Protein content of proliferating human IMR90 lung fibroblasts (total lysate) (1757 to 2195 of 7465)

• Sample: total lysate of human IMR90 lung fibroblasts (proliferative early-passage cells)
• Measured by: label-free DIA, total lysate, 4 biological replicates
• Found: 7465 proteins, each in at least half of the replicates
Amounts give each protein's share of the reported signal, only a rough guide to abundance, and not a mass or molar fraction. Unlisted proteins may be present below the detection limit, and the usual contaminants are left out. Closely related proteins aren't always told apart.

• POLR2H, DNA-directed RNA polymerases I, II, and III subunit RPABC3: 0.015%
• LSAMP, Limbic system-associated membrane protein: 0.015%
• CORO2B, Coronin-2B: 0.015%
• CTNND1, Catenin delta-1: 0.015%
• BRD1, Bromodomain-containing protein 1: 0.015%
• PGP, Glycerol-3-phosphate phosphatase: 0.015%
• SDF4, 45 kDa calcium-binding protein: 0.015%
• IFT27, Intraflagellar transport protein 27 homolog: 0.015%
• LANCL1, Glutathione S-transferase LANCL1: 0.015%
• LUC7L3, Luc7-like protein 3: 0.015%
• NMT1, Glycylpeptide N-tetradecanoyltransferase 1: 0.015%
• ANPEP, Aminopeptidase N: 0.015%
• AIP, AH receptor-interacting protein: 0.015%
• TSC22D2, TSC22 domain family protein 2: 0.015%
• TRAM1, Translocating chain-associated membrane protein 1: 0.015%
• RRAS2, Ras-related protein R-Ras2: 0.015%
• VKORC1L1, vitamin-K-epoxide reductase (warfarin-sensitive): 0.015%
• ADD1, Alpha-adducin: 0.015%
• DAP3, Small ribosomal subunit protein mS29: 0.015%
• CBR3, Carbonyl reductase [NADPH] 3: 0.015%
• PSMG2, Proteasome assembly chaperone 2: 0.015%
• SLC12A4, Solute carrier family 12 member 4: 0.015%
• IPO4, Importin-4: 0.015%
• NUP42, Nucleoporin NUP42: 0.015%
• MARS1, Methionine--tRNA ligase, cytoplasmic: 0.015%
• RIC8A, Chaperone Ric-8A: 0.015%
• SARS1, Serine--tRNA ligase, cytoplasmic: 0.015%
• CDKN2A, Cyclin-dependent kinase inhibitor 2A: 0.015%
• FMC1, Protein FMC1 homolog: 0.015%
• PPP1R12A, Protein phosphatase 1 regulatory subunit 12A: 0.015%
• SNX9, Sorting nexin-9: 0.015%
• CUL4A, Cullin-4A: 0.015%
• MSH2, DNA mismatch repair protein Msh2: 0.015%
• BOP1, Ribosome biogenesis protein BOP1: 0.015%
• RAP2B, Ras-related protein Rap-2b: 0.015%
• POP5, Ribonuclease P/MRP protein subunit POP5: 0.015%
• MCAM, Cell surface glycoprotein MUC18: 0.015%
• VAMP5, Vesicle-associated membrane protein 5: 0.015%
• TBC1D24, TBC1 domain family member 24: 0.015%
• FCF1, rRNA-processing protein FCF1 homolog: 0.015%
• HSDL2, Hydroxysteroid dehydrogenase-like protein 2: 0.015%
• APEX1, DNA repair nuclease/redox regulator APEX1: 0.015%
• RBM12B, RNA-binding protein 12B: 0.015%
• YTHDF2, YTH domain-containing family protein 2: 0.015%
• FAF2, FAS-associated factor 2: 0.015%
• MSRB2, Methionine-R-sulfoxide reductase B2, mitochondrial: 0.015%
• TUSC3, Dolichyl-diphosphooligosaccharide--protein glycosyltransferase subunit TUSC3: 0.015%
• NUP62, Nuclear pore glycoprotein p62: 0.015%
• PPP3R1, Calcineurin subunit B type 1: 0.015%
• NUDT11, Diphosphoinositol polyphosphate phosphohydrolase 3-beta: 0.015%
• TEX264, Testis-expressed protein 264: 0.015%
• UMPS, Uridine 5'-monophosphate synthase: 0.015%
• ZC3H15, Zinc finger CCCH domain-containing protein 15: 0.015%
• MTX1, Metaxin-1: 0.015%
• EMC2, ER membrane protein complex subunit 2: 0.015%
• NCBP1, Nuclear cap-binding protein subunit 1: 0.015%
• GLB1, Beta-galactosidase: 0.015%
• ATAD3A, ATPase family AAA domain-containing protein 3A: 0.015%
• SMIM7, Small integral membrane protein 7: 0.015%
• GRPEL1, GrpE protein homolog 1, mitochondrial: 0.015%
• GMPR2, GMP reductase 2: 0.015%
• AGFG1, Arf-GAP domain and FG repeat-containing protein 1: 0.015%
• FAM162A, Protein FAM162A: 0.015%
• MYD88, Myeloid differentiation primary response protein MyD88: 0.015%
• DHCR24, Delta(24)-sterol reductase: 0.015%
• NFYC, Nuclear transcription factor Y subunit gamma: 0.015%
• TMOD2, Tropomodulin-2: 0.015%
• MRPS15, Small ribosomal subunit protein uS15m: 0.015%
• CIAO1, Probable cytosolic iron-sulfur protein assembly protein CIAO1: 0.015%
• GRWD1, Glutamate-rich WD repeat-containing protein 1: 0.015%
• WWTR1, WW domain-containing transcription regulator protein 1: 0.015%, detected in 3 of 4
• PEX13, Peroxisomal membrane protein PEX13: 0.015%
• XPNPEP1, Xaa-Pro aminopeptidase 1: 0.015%
• UBA2, SUMO-activating enzyme subunit 2: 0.015%
• DPH5, Diphthine methyl ester synthase: 0.015%
• MTA2, Metastasis-associated protein MTA2: 0.015%
• MOXD1, DBH-like monooxygenase protein 1: 0.015%
• COASY, Bifunctional coenzyme A synthase: 0.015%
• NDUFA9, NADH dehydrogenase [ubiquinone] 1 alpha subcomplex subunit 9, mitochondrial: 0.014%
• FIS1, Mitochondrial fission 1 protein: 0.014%
• LAMB2, Laminin subunit beta-2: 0.014%
• MMUT, Methylmalonyl-CoA mutase, mitochondrial: 0.014%
• CPPED1, Serine/threonine-protein phosphatase CPPED1: 0.014%
• OSTF1, Osteoclast-stimulating factor 1: 0.014%
• GALNS, N-acetylgalactosamine-6-sulfatase: 0.014%
• NAA40, N-alpha-acetyltransferase 40: 0.014%
• TNFRSF10D, Tumor necrosis factor receptor superfamily member 10D: 0.014%
• ABCD3, ATP-binding cassette sub-family D member 3: 0.014%
• STAT2, Signal transducer and activator of transcription 2: 0.014%
• EBNA1BP2, Probable rRNA-processing protein EBP2: 0.014%
• TSG101, Tumor susceptibility gene 101 protein: 0.014%
• TMED8, Protein TMED8: 0.014%
• PAIP1, Polyadenylate-binding protein-interacting protein 1: 0.014%
• TBCC, Tubulin-specific chaperone C: 0.014%
• SPAG7, Sperm-associated antigen 7: 0.014%
• DNAJC8, DnaJ homolog subfamily C member 8: 0.014%
• PELO, Protein pelota homolog: 0.014%
• SMAP1, Stromal membrane-associated protein 1: 0.014%
• PPP1R14B, Protein phosphatase 1 regulatory subunit 14B: 0.014%
• TRIM25, E3 ubiquitin/ISG15 ligase TRIM25: 0.014%
• RRP12, RRP12-like protein: 0.014%
• IRF9, Interferon regulatory factor 9: 0.014%
• PRPS2, Ribose-phosphate pyrophosphokinase 2: 0.014%
• SF1, Splicing factor 1: 0.014%
• SLFN11, Schlafen family member 11: 0.014%
• BDKRB1, B1 bradykinin receptor: 0.014%
• HIBCH, 3-hydroxyisobutyryl-CoA hydrolase, mitochondrial: 0.014%
• RSL24D1, Probable ribosome biogenesis protein RLP24: 0.014%
• MRPL39, Large ribosomal subunit protein mL39: 0.014%
• TFPI, Tissue factor pathway inhibitor: 0.014%, detected in 3 of 4
• PRNP, Major prion protein: 0.014%
• MTHFD1L, Monofunctional C1-tetrahydrofolate synthase, mitochondrial: 0.014%
• KGD4, Alpha-ketoglutarate dehydrogenase component 4: 0.014%
• APOL2, Apolipoprotein L2: 0.014%
• PYCR2, Pyrroline-5-carboxylate reductase 2: 0.014%
• CD2BP2, CD2 antigen cytoplasmic tail-binding protein 2: 0.014%
• EIF2AK2, Interferon-induced, double-stranded RNA-activated protein kinase: 0.014%
• ZFAND1, AN1-type zinc finger protein 1: 0.014%
• EXOC7, Exocyst complex component 7: 0.014%
• RTCA, RNA 3'-terminal phosphate cyclase: 0.014%
• AGTRAP, Type-1 angiotensin II receptor-associated protein: 0.014%
• BCAR3, Breast cancer anti-estrogen resistance protein 3: 0.014%
• SLC25A20, Mitochondrial carnitine/acylcarnitine carrier protein: 0.014%
• MAFF, Transcription factor MafF: 0.014%
• GUK1, Guanylate kinase: 0.014%
• BOLA3, BolA-like protein 3: 0.014%, detected in 3 of 4
• MRGBP, MRG/MORF4L-binding protein: 0.014%
• DDX42, ATP-dependent RNA helicase DDX42: 0.014%
• INF2, Inverted formin-2: 0.014%
• CERS2, Ceramide synthase 2: 0.014%
• SGMS1, Phosphatidylcholine:ceramide cholinephosphotransferase 1: 0.014%
• NEB, Nebulin: 0.014%, detected in 2 of 4
• ADK, Adenosine kinase: 0.014%
• NDUFS3, NADH dehydrogenase [ubiquinone] iron-sulfur protein 3, mitochondrial: 0.014%
• MRPS34, Small ribosomal subunit protein mS34: 0.014%
• DYNC1LI2, Cytoplasmic dynein 1 light intermediate chain 2: 0.014%
• TAX1BP3, Tax1-binding protein 3: 0.014%
• B4GAT1, Beta-1,4-glucuronyltransferase 1: 0.014%
• GMPS, GMP synthase [glutamine-hydrolyzing]: 0.014%
• EPN1, Epsin-1: 0.014%
• NOP2, 28S rRNA (cytosine(4447)-C(5))-methyltransferase: 0.014%
• TP53I3, Quinone oxidoreductase PIG3: 0.014%
• PTCD3, Small ribosomal subunit protein mS39: 0.014%
• SLC44A2, Choline transporter-like protein 2: 0.014%
• PPP2R5D, Serine/threonine-protein phosphatase 2A 56 kDa regulatory subunit delta isoform: 0.014%
• GFUS, GDP-L-fucose synthase: 0.014%
• JPT1, Jupiter microtubule associated homolog 1: 0.014%
• NEK7, Serine/threonine-protein kinase Nek7: 0.014%
• COPRS, Coordinator of PRMT5 and differentiation stimulator: 0.014%
• OCIAD2, OCIA domain-containing protein 2: 0.014%
• HIBADH, 3-hydroxyisobutyrate dehydrogenase, mitochondrial: 0.014%
• NDUFB8, NADH dehydrogenase [ubiquinone] 1 beta subcomplex subunit 8, mitochondrial: 0.014%
• MOGS, Mannosyl-oligosaccharide glucosidase: 0.014%
• ATP5F1D, ATP synthase F(1) complex subunit delta, mitochondrial: 0.014%
• RCN2, Reticulocalbin-2: 0.014%
• SLC37A3, Sugar phosphate exchanger 3: 0.014%
• MEX3C, RNA-binding E3 ubiquitin-protein ligase MEX3C: 0.014%
• SNAPIN, SNARE-associated protein Snapin: 0.014%
• E7EQ34, Golgi SNAP receptor complex member 2: 0.014%
• BET1, BET1 homolog: 0.014%
• BCAM, Basal cell adhesion molecule: 0.014%
• CD81, CD81 antigen: 0.014%
• NKIRAS1, NF-kappa-B inhibitor-interacting Ras-like protein 1: 0.014%
• SNX27, Sorting nexin-27: 0.014%
• GOSR1, Golgi SNAP receptor complex member 1: 0.014%
• MRPL16, Large ribosomal subunit protein uL16m: 0.014%
• TOMM22, Mitochondrial import receptor subunit TOM22 homolog: 0.014%
• CLU, Clusterin: 0.014%
• POLR2G, DNA-directed RNA polymerase II subunit RPB7: 0.014%
• VPS18, Vacuolar protein sorting-associated protein 18 homolog: 0.014%
• ANKRD40, Ankyrin repeat domain-containing protein 40: 0.014%, detected in 3 of 4
• TNPO3, Transportin-3: 0.014%
• C1QTNF5, Complement C1q tumor necrosis factor-related protein 5: 0.014%, detected in 3 of 4
• ANTXR2, Anthrax toxin receptor 2: 0.014%
• DNM1L, Dynamin-1-like protein: 0.014%
• MOV10, Helicase MOV-10: 0.014%
• ERI3, ERI1 exoribonuclease 3: 0.014%
• COPS5, COP9 signalosome complex subunit 5: 0.014%
• SERBP1, SERPINE1 mRNA-binding protein 1: 0.014%
• CYB561D2, Transmembrane reductase CYB561D2: 0.014%
• USP5, Ubiquitin carboxyl-terminal hydrolase 5: 0.014%
• PIN4, Peptidyl-prolyl cis-trans isomerase NIMA-interacting 4: 0.014%
• LCLAT1, Lysocardiolipin acyltransferase 1: 0.014%
• MRPL44, Large ribosomal subunit protein mL44: 0.014%
• DNPEP, Aspartyl aminopeptidase: 0.014%
• SRSF5, Serine/arginine-rich splicing factor 5: 0.014%
• MAP1B, Microtubule-associated protein 1B: 0.014%
• CCDC124, Coiled-coil domain-containing protein 124: 0.014%
• CDK9, Cyclin-dependent kinase 9: 0.014%
• PPP2R5C, Serine/threonine-protein phosphatase 2A 56 kDa regulatory subunit gamma isoform: 0.014%
• DNAJC11, DnaJ homolog subfamily C member 11: 0.014%
• C11orf54, Ester hydrolase C11orf54: 0.014%
• SH3BGRL, Adapter SH3BGRL: 0.014%
• PPP1R7, Protein phosphatase 1 regulatory subunit 7: 0.014%
• FOSL1, Fos-related antigen 1: 0.014%
• RTN4, Reticulon-4: 0.014%
• SLC52A2, Solute carrier family 52, riboflavin transporter, member 2: 0.014%
• ATG7, Ubiquitin-like modifier-activating enzyme ATG7: 0.014%
• HERC4, Probable E3 ubiquitin-protein ligase HERC4: 0.014%
• CCNH, Cyclin-H: 0.014%
• SPC24, Kinetochore protein Spc24: 0.014%
• ZPR1, Zinc finger protein ZPR1: 0.014%
• TMEM205, Transmembrane protein 205: 0.014%
• ITM2C, Integral membrane protein 2C: 0.014%
• PLAA, Phospholipase A-2-activating protein: 0.014%
• MRPL3, Large ribosomal subunit protein uL3m: 0.013%
• SCARA3, Scavenger receptor class A member 3: 0.013%
• SF3B1, Splicing factor 3B subunit 1: 0.013%
• EXOSC5, Exosome complex component RRP46: 0.013%
• ATP2C1, Calcium-transporting ATPase: 0.013%
• NUDCD2, NudC domain-containing protein 2: 0.013%
• LRRC15, Leucine-rich repeat-containing protein 15: 0.013%
• NUDT2, Bis(5'-nucleosyl)-tetraphosphatase [asymmetrical]: 0.013%
• POFUT1, GDP-fucose protein O-fucosyltransferase 1: 0.013%
• CEBPB, CCAAT/enhancer-binding protein beta: 0.013%
• UBXN4, UBX domain-containing protein 4: 0.013%
• TMEM65, Transmembrane protein 65: 0.013%
• CAV2, Caveolin-2: 0.013%
• OXCT1, Succinyl-CoA:3-ketoacid coenzyme A transferase 1, mitochondrial: 0.013%
• UQCR10, Cytochrome b-c1 complex subunit 9: 0.013%
• PLXNB2, Plexin-B2: 0.013%
• TBL3, Transducin beta-like protein 3: 0.013%
• SCARF2, Scavenger receptor class F member 2: 0.013%
• ZCCHC4, rRNA N(6)-adenosine-methyltransferase ZCCHC4: 0.013%
• PCOLCE, Procollagen C-endopeptidase enhancer 1: 0.013%
• STX7, Syntaxin-7: 0.013%
• PYCR1, Pyrroline-5-carboxylate reductase 1, mitochondrial: 0.013%
• CXorf38, Uncharacterized protein CXorf38: 0.013%
• PPIL1, Peptidyl-prolyl cis-trans isomerase-like 1: 0.013%
• NDUFA8, NADH dehydrogenase [ubiquinone] 1 alpha subcomplex subunit 8: 0.013%
• PFKM, ATP-dependent 6-phosphofructokinase, muscle type: 0.013%
• SGPL1, Sphingosine-1-phosphate lyase 1: 0.013%
• PDF, Peptide deformylase, mitochondrial: 0.013%
• HDAC2, Histone deacetylase 2: 0.013%
• EIF5, Eukaryotic translation initiation factor 5: 0.013%
• RAC3, Ras-related C3 botulinum toxin substrate 3: 0.013%
• HMBS, Porphobilinogen deaminase: 0.013%
• DFFA, DNA fragmentation factor subunit alpha: 0.013%
• UQCRQ, Cytochrome b-c1 complex subunit 8: 0.013%
• WBP4, WW domain-binding protein 4: 0.013%
• SNRPF, Small nuclear ribonucleoprotein F: 0.013%
• PPID, Peptidyl-prolyl cis-trans isomerase D: 0.013%
• ACTBL2, Beta-actin-like protein 2: 0.013%
• NAA50, N-alpha-acetyltransferase 50: 0.013%
• ATP6V0A2, V-type proton ATPase 116 kDa subunit a 2: 0.013%
• IARS2, Isoleucine--tRNA ligase, mitochondrial: 0.013%
• MRI1, Methylthioribose-1-phosphate isomerase: 0.013%
• TOR4A, Torsin-4A: 0.013%
• NOP58, Nucleolar protein 58: 0.013%
• EXOC3, Exocyst complex component 3: 0.013%
• ME1, NADP-dependent malic enzyme: 0.013%
• MLLT11, Protein AF1q: 0.013%
• PTGR1, Prostaglandin reductase 1: 0.013%
• TMA16, Translation machinery-associated protein 16: 0.013%
• BNIP1, Vesicle transport protein SEC20: 0.013%
• SCFD1, Sec1 family domain-containing protein 1: 0.013%
• WNT5B, Protein Wnt-5b: 0.013%
• FAM50A, Protein FAM50A: 0.013%
• FKBP7, Peptidyl-prolyl cis-trans isomerase FKBP7: 0.013%
• CDC5L, Cell division cycle 5-like protein: 0.013%
• MRPL4, Large ribosomal subunit protein uL4m: 0.013%
• CMSS1, Cms1 ribosomal small subunit homolog: 0.013%
• CPEB2, Cytoplasmic polyadenylation element-binding protein 2: 0.013%
• CYRIB, CYFIP-related Rac1 interactor B: 0.013%
• DHDDS, Dehydrodolichyl diphosphate synthase complex subunit DHDDS: 0.013%
• MRPL18, Large ribosomal subunit protein uL18m: 0.013%
• UBFD1, Ubiquitin domain-containing protein UBFD1: 0.013%
• NAA15, N-alpha-acetyltransferase 15, NatA auxiliary subunit: 0.013%
• CARS1, Cysteine--tRNA ligase, cytoplasmic: 0.013%
• ARSJ, Arylsulfatase J: 0.013%
• LZIC, Protein LZIC: 0.013%
• AP3D1, AP-3 complex subunit delta-1: 0.013%
• MYLK, Myosin light chain kinase, smooth muscle: 0.013%
• UBE3C, Ubiquitin-protein ligase E3C: 0.013%
• NRP2, Neuropilin-2: 0.013%
• ITGAV, Integrin alpha-V: 0.013%
• QPCTL, Glutaminyl-peptide cyclotransferase-like protein: 0.013%
• OGT, UDP-N-acetylglucosamine--peptide N-acetylglucosaminyltransferase 110 kDa subunit: 0.013%
• KPNA6, Importin subunit alpha-7: 0.013%
• PANX1, Pannexin-1: 0.013%
• UBLCP1, Ubiquitin-like domain-containing CTD phosphatase 1: 0.013%
• NDUFA3, NADH dehydrogenase [ubiquinone] 1 alpha subcomplex subunit 3: 0.013%
• EPHB2, Ephrin type-B receptor 2: 0.013%
• GSDME, Gasdermin-E: 0.013%
• MYG1, MYG1 exonuclease: 0.013%
• PFDN5, Prefoldin subunit 5: 0.013%
• SPART, Spartin: 0.013%
• RCC2, Protein RCC2: 0.013%
• RPA1, Replication protein A 70 kDa DNA-binding subunit: 0.013%
• ATP5MJ, ATP synthase F(0) complex subunit j, mitochondrial: 0.013%
• NID2, Nidogen-2: 0.013%
• ADPGK, ADP-dependent glucokinase: 0.013%
• LANCL2, LanC-like protein 2: 0.013%
• HARS2, Histidine--tRNA ligase, mitochondrial: 0.013%
• IVD, Isovaleryl-CoA dehydrogenase, mitochondrial: 0.013%
• MCU, Calcium uniporter protein, mitochondrial: 0.013%
• SMAD3, Mothers against decapentaplegic homolog 3: 0.013%
• RBBP5, Retinoblastoma-binding protein 5: 0.013%
• DNAJA1, DnaJ homolog subfamily A member 1: 0.013%
• EMG1, Ribosomal RNA small subunit methyltransferase NEP1: 0.013%
• EIF2A, Eukaryotic translation initiation factor 2A: 0.013%
• TMEM30A, Cell cycle control protein 50A: 0.013%
• UFL1, E3 UFM1-protein ligase 1: 0.013%
• PTGES2, Prostaglandin E synthase 2: 0.013%
• NFKB2, Nuclear factor NF-kappa-B p100 subunit: 0.013%
• PRTFDC1, Phosphoribosyltransferase domain-containing protein 1: 0.013%
• MRPS2, Small ribosomal subunit protein uS2m: 0.013%
• POLA2, DNA polymerase alpha subunit B: 0.013%
• ADAM9, Disintegrin and metalloproteinase domain-containing protein 9: 0.013%
• OSMR, Oncostatin-M-specific receptor subunit beta: 0.013%
• DKC1, H/ACA ribonucleoprotein complex subunit DKC1: 0.013%
• YRDC, Threonylcarbamoyl-AMP synthase: 0.013%
• BNIP2, BCL2/adenovirus E1B 19 kDa protein-interacting protein 2: 0.013%
• NOL11, Nucleolar protein 11: 0.013%
• LYN, Tyrosine-protein kinase Lyn: 0.013%
• PRPF31, U4/U6 small nuclear ribonucleoprotein Prp31: 0.013%
• UBE2R2, Ubiquitin-conjugating enzyme E2 R2: 0.013%
• GALE, UDP-glucose 4-epimerase: 0.013%
• ACOX1, Peroxisomal acyl-coenzyme A oxidase 1: 0.013%
• SPCS1, Signal peptidase complex subunit 1: 0.013%
• CNTNAP1, Contactin-associated protein 1: 0.013%
• CHST14, Carbohydrate sulfotransferase 14: 0.013%
• MPG, DNA-3-methyladenine glycosylase: 0.013%
• NRP1, Neuropilin-1: 0.013%
• SMNDC1, Survival of motor neuron-related-splicing factor 30: 0.013%
• LGALS3BP, Galectin-3-binding protein: 0.013%
• PLRG1, Pleiotropic regulator 1: 0.013%
• SFT2D2, Vesicle transport protein SFT2B: 0.013%
• PAF1, RNA polymerase II-associated factor 1 homolog: 0.013%
• PYCR3, Pyrroline-5-carboxylate reductase 3: 0.013%
• MTHFD2, Bifunctional methylenetetrahydrofolate dehydrogenase/cyclohydrolase, mitochondrial: 0.013%
• PHLDB1, Pleckstrin homology-like domain family B member 1: 0.013%
• IMP4, U3 small nucleolar ribonucleoprotein protein IMP4: 0.013%
• GBA1, Lysosomal acid glucosylceramidase: 0.013%
• BRD9, Bromodomain-containing protein 9: 0.013%
• PSMF1, Proteasome inhibitor PI31 subunit: 0.013%
• GEMIN4, Gem-associated protein 4: 0.013%
• DHX30, ATP-dependent RNA helicase DHX30: 0.013%
• RHOC, Rho-related GTP-binding protein RhoC: 0.013%
• NDUFV2, NADH dehydrogenase [ubiquinone] flavoprotein 2, mitochondrial: 0.013%
• SLC39A11, Zinc transporter ZIP11: 0.012%
• PPP4C, Serine/threonine-protein phosphatase 4 catalytic subunit: 0.012%
• NCKAP1, Nck-associated protein 1: 0.012%
• VBP1, Prefoldin subunit 3: 0.012%
• ACAD9, Complex I assembly factor ACAD9, mitochondrial: 0.012%
• NCAPD2, Condensin complex subunit 1: 0.012%
• VPS25, Vacuolar protein-sorting-associated protein 25: 0.012%
• MEAK7, MTOR-associated protein MEAK7: 0.012%
• CTDNEP1, CTD nuclear envelope phosphatase 1: 0.012%
• NOL6, Nucleolar protein 6: 0.012%
• NAF1, H/ACA ribonucleoprotein complex non-core subunit NAF1: 0.012%
• TPRG1L, Tumor protein p63-regulated gene 1-like protein: 0.012%
• MT-ND1, NADH-ubiquinone oxidoreductase chain 1: 0.012%
• RELA, Transcription factor p65: 0.012%
• RPL7L1, Ribosomal protein uL30-like: 0.012%
• RINT1, RAD50-interacting protein 1: 0.012%
• MIEN1, Migration and invasion enhancer 1: 0.012%
• ABHD10, Palmitoyl-protein thioesterase ABHD10, mitochondrial: 0.012%
• PRPSAP2, Phosphoribosyl pyrophosphate synthase-associated protein 2: 0.012%
• TBRG4, FAST kinase domain-containing protein 4: 0.012%
• NAGPA, N-acetylglucosamine-1-phosphodiester alpha-N-acetylglucosaminidase: 0.012%
• NME3, Nucleoside diphosphate kinase 3: 0.012%
• NIT2, Omega-amidase NIT2: 0.012%
• NCOA5, Nuclear receptor coactivator 5: 0.012%
• MGMT, Methylated-DNA--protein-cysteine methyltransferase: 0.012%
• PPM1G, Protein phosphatase 1G: 0.012%
• WASHC3, WASH complex subunit 3: 0.012%
• CERS6, Ceramide synthase 6: 0.012%
• SLC39A7, Zinc transporter SLC39A7: 0.012%
• IST1, IST1 homolog: 0.012%
• COL10A1, Collagen alpha-1(X) chain: 0.012%
• TJP2, Tight junction protein 2: 0.012%
• UAP1L1, UDP-N-acetylhexosamine pyrophosphorylase-like protein 1: 0.012%
• CERS5, Ceramide synthase 5: 0.012%
• PMM2, Phosphomannomutase 2: 0.012%
• ENDOD1, Endonuclease domain-containing 1 protein: 0.012%
• FKRP, Ribitol 5-phosphate transferase FKRP: 0.012%
• LONP1, Lon protease homolog, mitochondrial: 0.012%
• PPP4R1, Serine/threonine-protein phosphatase 4 regulatory subunit 1: 0.012%
• PRPF38B, Pre-mRNA-splicing factor 38B: 0.012%
• BGN, Biglycan: 0.012%
• CPT1A, Carnitine O-palmitoyltransferase 1, liver isoform: 0.012%
• COMMD7, COMM domain-containing protein 7: 0.012%
• IDE, Insulin-degrading enzyme: 0.012%
• PDGFRA, Platelet-derived growth factor receptor alpha: 0.012%
• CRELD2, Protein disulfide isomerase CRELD2: 0.012%
• PREP, Prolyl endopeptidase: 0.012%
• PALLD, Palladin: 0.012%
• UNC45A, Protein unc-45 homolog A: 0.012%
• PML, Protein PML: 0.012%
• CDK4, Cyclin-dependent kinase 4: 0.012%
• STT3B, Dolichyl-diphosphooligosaccharide--protein glycosyltransferase subunit STT3B: 0.012%
• DAB2, Disabled homolog 2: 0.012%
• UBTF, Nucleolar transcription factor 1: 0.012%
• MYH10, Myosin-10: 0.012%
• UBE2K, Ubiquitin-conjugating enzyme E2 K: 0.012%
• TK1, Thymidine kinase, cytosolic: 0.012%
• SEPTIN8, Septin-8: 0.012%
• ZDHHC13, Palmitoyltransferase ZDHHC13: 0.012%
• RAD23A, UV excision repair protein RAD23 homolog A: 0.012%
• SEPHS1, Selenide, water dikinase 1: 0.012%
• CLMP, CXADR-like membrane protein: 0.012%
• TGFBR2, TGF-beta receptor type-2: 0.012%
• INA, Alpha-internexin: 0.012%
• UCK1, Uridine-cytidine kinase 1: 0.012%
• LYSMD2, LysM and putative peptidoglycan-binding domain-containing protein 2: 0.012%
• CNPY4, Protein canopy homolog 4: 0.012%
• ATXN7L3B, Ataxin-7-like protein 3B: 0.012%, detected in 3 of 4
• C1D, Nuclear nucleic acid-binding protein C1D: 0.012%
• NELFB, Negative elongation factor B: 0.012%
• SMC1A, Structural maintenance of chromosomes protein 1A: 0.012%
• KRT8, Keratin, type II cytoskeletal 8: 0.012%
• PPP2R5E, Serine/threonine-protein phosphatase 2A 56 kDa regulatory subunit epsilon isoform: 0.012%
• AK6, Adenylate kinase isoenzyme 6: 0.012%
• TMBIM1, Protein lifeguard 3: 0.012%
• PLA2G7, Platelet-activating factor acetylhydrolase: 0.012%
• IDH3B, Isocitrate dehydrogenase [NAD] subunit beta, mitochondrial: 0.012%
• CPA4, Carboxypeptidase A4: 0.012%
• MRPL37, Large ribosomal subunit protein mL37: 0.012%
• RNASEH2C, Ribonuclease H2 subunit C: 0.012%
• SRR, Serine racemase: 0.012%
• COPS7B, COP9 signalosome complex subunit 7b: 0.012%
• HAGH, Hydroxyacylglutathione hydrolase, mitochondrial: 0.012%
• TRAPPC13, Trafficking protein particle complex subunit 13: 0.012%
• SCYL1, N-terminal kinase-like protein: 0.012%
• SMC2, Structural maintenance of chromosomes protein 2: 0.012%
• TCAF1, TRPM8 channel-associated factor 1: 0.012%
• DDX50, ATP-dependent RNA helicase DDX50: 0.012%
• HSD17B11, Estradiol 17-beta-dehydrogenase 11: 0.012%
• AAAS, Aladin: 0.012%
• ALDH4A1, Delta-1-pyrroline-5-carboxylate dehydrogenase, mitochondrial: 0.012%
• NSMCE1, Non-structural maintenance of chromosomes element 1 homolog: 0.012%
• ARHGEF1, Rho guanine nucleotide exchange factor 1: 0.012%
• USP6NL, USP6 N-terminal-like protein: 0.012%
• PIGW, Glucosaminyl-phosphatidylinositol-acyltransferase PIGW: 0.012%
• NLN, Neurolysin, mitochondrial: 0.012%
• NCAPG, Condensin complex subunit 3: 0.012%
• PXDN, Peroxidasin homolog: 0.012%
• ACBD3, Golgi resident protein GCP60: 0.012%